Polypyrimidine tract binding protein 2 (PTBP2), Equus caballus

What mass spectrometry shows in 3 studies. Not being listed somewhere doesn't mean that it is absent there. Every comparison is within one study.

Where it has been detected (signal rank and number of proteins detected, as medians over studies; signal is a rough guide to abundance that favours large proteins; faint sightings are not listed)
- endometrium  no. 330 of 2000 (1 study)
- articular cartilage  no. 1700 of 3000 (1 study)
- superficial digital flexor tendon  no. 3100 of 4600 (1 study)